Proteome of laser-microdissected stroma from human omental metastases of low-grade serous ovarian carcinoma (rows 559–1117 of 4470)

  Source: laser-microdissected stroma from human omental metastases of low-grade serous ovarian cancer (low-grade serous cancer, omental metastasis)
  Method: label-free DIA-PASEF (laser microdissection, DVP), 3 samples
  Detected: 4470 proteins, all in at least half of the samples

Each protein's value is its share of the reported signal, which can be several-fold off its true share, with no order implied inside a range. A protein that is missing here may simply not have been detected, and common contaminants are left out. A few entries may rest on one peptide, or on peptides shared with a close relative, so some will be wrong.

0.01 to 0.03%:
  Ig-like domain-containing protein (A0A0G2JRQ6)
  AARS1
  ACAA2
  ACADM
  ACADVL
  ACAT1
  ACLY
  ACO1
  ACO2
  ACP1
  ACTR2
  ADD3
  AGT
  AKAP12
  AKR7A2
  ALDH18A1
  ALDH1B1
  ALDH7A1
  ALYREF
  AMPD2
  ANKS1B
  ANP32B
  ANPEP
  AOC3
  AP2B1
  APEH
  APMAP
  ARF3/ARF1
  ARHGAP35
  ATIC
  ATP1A1
  ATP2A2
  ATP5F1D
  ATP5F1E/ATP5F1EP2
  ATP5ME
  ATP5MF
  ATP5MG
  ATP6V1A
  ATP6V1B2
  AZGP1
  B4GAT1
  BANF1
  BASP1
  BCAM
  BCAP31
  BDH2
  BLVRA
  BLVRB
  BST2
  BZW1
  C5
  C8G
  CALU
  CAPS
  CAPZA1
  CAST
  CAT
  CAV1
  CAVIN3
  CCAR2
  CCT2
  CCT7
  CD14
  CD9
  CDC37
  CDC42
  CHGB
  CHMP2A
  CILP2
  CKB
  CLEC11A
  CLEC3B
  CLTA
  CNN1
  CNP
  COL11A1
  COL16A1
  COL2A1
  COLGALT1
  COMP
  COMT
  COPB1
  CORO1B
  CORO1C
  COX4I1
  COX5A
  COX5B
  COX6C
  CP
  CPNE1
  CPNE3
  CPSF6
  CRABP2
  CRIP2
  CRYZ
  CSE1L
  CSRP2
  CSTB
  CTBP1
  CTNND1
  CTSZ
  CYBRD1
  CYFIP1
  CYP1B1
  DAD1
  DARS1
  DCTN2
  DCXR
  DDB1
  DDT
  DDX3X
  DDX5
  DECR1
  DHRS7
  DHX15
  DKK3
  DLAT
  DLD
  DNAJB11
  DNM2
  DPP3
  DSTN
  ECH1
  ECHS1
  ECM1
  EHD1
  EHD4
  EIF1B/EIF1
  EIF2S1
  EIF3A
  EIF3E
  EIF4A2
  EIF4A3
  EIF4B
  EIF4G1
  ELAVL1
  EML6
  EPB41L2
  EPHX1
  EPRS1
  ERGIC1
  ERP29
  ESD
  ESYT1
  ETFA
  ETFB
  ETHE1
  EZR
  F12
  F2
  FAH
  FAM184B
  FAM3C
  FAM98B
  FAP
  FAU
  FBL
  FBLIM1
  FDPS
  FERMT2
  FHL2
  FKBP10
  FKBP11
  FKBP2
  FKBP3
  FKBP7
  FRMD4B
  FTL
  FUBP1
  FUBP3
  FUS
  FXR2
  G3BP1
  G6PD
  GABARAPL1
  GALK1
  GARS1
  GART
  GATD3
  GDI1
  GET3
  GFUS
  GIMAP4
  GLG1
  GLOD4
  GLS
  GLUD1
  GMFB
  GNA11
  GNAI3
  GOT1
  GPNMB
  GPX1
  GPX3
  GPX8
  GRB2
  GSTM3
  GSTP1
  H1-10
  HADHA
  HARS1
  HDGF
  HEXA
  HEXB
  HLA-C
  HLA-DRB1
  HLA-G
  HM13
  HMGA1
  HMGB2
  HMGN1
  HNRNPA0
  HNRNPD
  HNRNPDL
  HNRNPF
  HNRNPH1
  HNRNPUL2
  HRG
  HSP90AB2P
  HSPA9
  HUWE1
  HYDIN
  HYOU1
  IARS1
  IFT70B
  IGFBP7
  IGHV3-7
  IGHV3-72
  IGHV3-74
  IGHV6-1
  IGKV1-5
  IGKV2-28/IGKV2D-28
  IGKV3D-15
  IGKV3D-20
  IGKV4-1
  IKBIP
  ILF2
  ILF3
  ILK
  IMMT
  ISYNA1
  ITGA1
  ITGAV
  ITGB1
  ITGB5
  ITGB6
  ITIH4
  KCNK18
  KHDRBS1
  KHSRP
  KIAA1217
  KPNB1
  KRAS
  KREMEN2
  LAMA4
  LAMB1
  LAMB3
  LAMP1
  LANCL1
  LEMD2
  LIMA1
  LIN7C
  LMCD1
  LMF2
  LPP
  LRG1
  LRPPRC
  LTA4H
  LTBP1
  LXN
  LYPLA1
  MAGT1
  MAPK3
  MAPRE1
  MARCKS
  MAST2
  MBNL1
  MCTS1
  MFAP2
  MFAP4
  MGP
  MIF
  MLEC
  MMP14
  MPST
  MRC2
  MTDH
  MTHFD1
  MTMR11
  MXRA7
  MYLK2
  MZB1
  NANS
  NAP1L4
  NAXE
  NDUFA10
  NDUFA13
  NDUFB4
  NDUFC2
  NDUFS1
  NEDD8
  NEXN
  NHSL3
  NID2
  NME2
  NOC3L
  NOP56
  NSF
  NUCB1
  NUMA1
  NUP93
  NUTF2
  OGDH
  OTUB1
  OXSR1
  P3H1
  P3H3
  P3H4
  P4HA1
  P4HA2
  PABPC1
  PAFAH1B2
  PAFAH1B3
  PARP1
  PARVA
  PCBD1
  PCBP2
  PCMT1
  PDAP1
  PDCD6IP
  PDHA1
  PDIA6
  PDLIM1
  PDLIM4
  PDLIM5
  PDXK
  PEPD
  PFKM
  PGM2
  PGRMC2
  PHPT1
  PICALM
  PLG
  PLIN3
  PLOD1
  PLOD3
  PLP2
  PLXDC2
  PPL
  PPP1CB
  PPP1R12A
  PPP2CB
  PPP2R1A
  PPP3CA
  PRAF2
  PRDX4
  PRKACA
  PRKAR2A
  PRMT1
  PRPF19
  PSAP
  PSMA2
  PSMA3
  PSMA7
  PSMB2
  PSMB3
  PSMB4
  PSMB6
  PSMB9
  PSMC1
  PSMC2
  PSMC3
  PSMC4
  PSMC5
  PSMC6
  PSMD11
  PSMD13
  PSMD14
  PSMD2
  PSMD5
  PSMD7
  PSME2
  PTBP1
  PTEN
  PTK7
  PTMA
  PTMS
  PURA
  QKI
  QPRT
  RAB10
  RAB15
  RAB28
  RAB2A
  RAB5B
  RAB5C
  RAB6A
  RAB7A
  RAB8B
  RABL3
  RALB
  RARS1
  RBM14
  RBM39
  RBP1
  RCN1
  RECQL
  REEP5
  RHOA
  RHOG
  RNPEP
  RPEL1/RPE
  RPL10
  RPL11
  RPL13A
  RPL17
  RPL18A
  RPL21
  RPL22
  RPL24
  RPL28
  RPL32
  RPL36AL
  RPL37
  RPL5
  RPL9
  RPLP1
  RPLP2
  RPS10
  RPS23
  RPS5
  RRAS
  RSL1D1
  RSU1
  RTCB
  RTN4
  RUVBL1
  RUVBL2
  S100A13
  SAMHD1
  SAR1A
  SARNP
  SARS1
  SCARB2
  SCN1A
  SEC11A
  SEC23A
  SEC24D
  SEC31A
  SEC61B
  SEMA6D
  SEPTIN8
  SEPTIN9
  SERBP1
  SERPINB1
  SERPINB6
  SERPIND1
  SF3B6
  SFXN3
  SGCD
  SH3BGRL
  SH3BGRL3
  SH3GL1
  SH3PXD2B
  SHMT2
  SIRPA
  SLC25A24
  SMC1A
  SNRPB/SNRPN
  SNRPD1
  SNRPD3
  SNTB2
  SNU13
  SNX2
  SNX25
  SNX3
  SPARC
  SRM
  SRP14
  SRSF2
  SRSF7
  SSB
  SSR1
  SSR4
  ST13
  STAT1
  STAT2
  STAT3
  STMN1
  STOM
  SUB1
  SUCLG1
  SULF1
  SULT1A1
  SUMO1P1/SUMO1
  SYNCRIP
  SYPL1
  TAPBP
  TARS1
  TBCA
  TIA1
  TICAM2/TMED7
  TLN2
  TM9SF2
  TMED4
  TMPO
  TMTC3
  TNKS1BP1
  TOLLIP
  TP53I3
  TPD52L2
  TRA2B
  TSPO
  TUBB2A
  TUBB8
  TWF1
  TXNDC17
  TXNL1
  TXNRD1
  U2AF1
  U2AF2
  UBA2
  UBE2D3
  UBE2V1
  UBE2V2
  UCHL1
  UGDH
  UQCRC1
  UQCRFS1
  USO1
  USP14
  VAMP3
  VAPA
  VARS1
  VASP
  VDAC1
  VPS26A
  VPS29
  VPS35
  VWA8
  WDR87
  XPNPEP1
  YKT6
  YWHAQ
  ZBTB20
  ZNF207

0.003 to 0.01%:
  ATL3
  DCPS
  FMR1
  HNRNPCL3/HNRNPCL1/HNRNPCL4
  IGHV3-30/IGHV3-33/IGHV3-30-3/…
  IGLV3-25
  KANK2
  MDN1
  NDUFB11
  OLA1
  PSMD12
  SCRN1
  WASF2